Rattus norvegicus Vtn, Aa1018 [Q7TQ11]

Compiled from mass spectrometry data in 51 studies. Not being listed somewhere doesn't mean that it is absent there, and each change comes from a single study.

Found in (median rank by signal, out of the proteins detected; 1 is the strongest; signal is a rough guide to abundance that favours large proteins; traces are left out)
• blood serum  #20 of 660 (2 studies, 18 to 21)
• blood plasma  #43 of 230 (3 studies, 17 to 58)
• liver microtissues  #170 of 880 (1 study)
• glomerulus  #540 of 6200 (1 study)
• urine  #330 of 1900 (1 study)
• bronchoalveolar lavage fluid  #170 of 470 (1 study)
• periodontal ligament  #200 of 600 (1 study)
• lung  #730 of 7600 (2 studies, 470 to 980)
• right atrium  #720 of 5700 (1 study)
• left atrium  #750 of 5600 (1 study)
• cerebrospinal fluid  #280 of 730 (2 studies, 69 to 490)
• cochlea  #520 of 2000 (1 study)
• heart  #830 of 4300 (8 studies, middle half 610 to 1100)
• right ventricle  #920 of 5300 (1 study)
• left ventricle  #1000 of 5400 (1 study)
• kidney  #1200 of 7300 (3 studies, 1000 to 1800)
• heart left ventricle  #850 of 3300 (5 studies, 430 to 1500)
• skeletal muscle  #1000 of 3400 (1 study)
• primary hepatocytes  #840 of 2200 (1 study)
• submandibular gland  #1300 of 4700 (1 study)
• liver  #1200 of 3500 (9 studies, middle half 1100 to 1400)
• trigeminal ganglion  #1500 of 4800 (1 study)
• thymus  #1400 of 3800 (1 study)
• heart primordium  #2000 of 7200 (1 study)
• biotube graft  #930 of 1600 (1 study)
• testis  #1700 of 4400 (2 studies, 1200 to 2100)
• primitive heart tube  #2100 of 7100 (1 study)
• cardiomyocytes  #1800 of 4200 (2 studies, 1100 to 2500)
• colon  #1200 of 1800 (1 study)
• kidney tubules  #2500 of 5900 (1 study)
• neurointermediate lobe of pituitary  #2900 of 7400 (2 studies, 2700 to 3000)
• spinal cord  #3900 of 7100 (1 study)

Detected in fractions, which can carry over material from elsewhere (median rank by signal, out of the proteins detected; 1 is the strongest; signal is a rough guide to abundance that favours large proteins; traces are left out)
• blood plasma, depleted of abundant proteins  #44 of 2800 (2 studies, 34 to 54)
• liver, microsomes  #310 of 5400 (1 study)

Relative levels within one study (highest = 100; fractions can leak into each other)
• lung 100, skeletal muscle 39, kidney 37, testis 16

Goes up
• heart tissue of rats | myocardial infarction vs sham operation, 15 days after operation | 2x (n=3)
• left ventricular myocardium of adult male Sprague-Dawley rats | 4 h after 13.5 min ischemia-reperfusion vs early time point, without preconditioning | 4.2x (n=8)
• lung tissue of rats | 3 h after oleic acid vs before treatment | 7.2x (n=3)
• lung tissue of rats | 6 h after oleic acid vs before treatment | 5.5x (n=3)
• lung tissue of rats | 24 h after oleic acid vs before treatment | 2.3x (n=3)
• spinal cord of adult Sprague-Dawley rats | cryoapplication spinal cord injury site vs intact (15 h) | 14x (n=2)

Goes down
• blood serum of adult rats | Walker 256 tumour-bearing vs healthy control, both sedentary | 1.8x (n=5)
• blood serum of adult rats | trained Walker 256 tumour-bearing vs healthy sedentary control | 2x (n=5)

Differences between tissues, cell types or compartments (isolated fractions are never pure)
• femoral bone tissue of rats | defect callus with scaffold vs contralateral bone, non-diabetic rats, 21 days | 2.5x lower (n=4)
• femoral bone tissue of rats | defect callus with scaffold vs contralateral bone, diabetic rats, 21 days | 1.8x lower (n=4)
• Rattus norvegicus | tubules vs glomeruli, after ex vivo perifusion | 14x lower (n=3)
• Rattus norvegicus | lung vs kidney | 2.5x higher (n=4)
• Rattus norvegicus | testis vs kidney | 2.2x lower (n=4)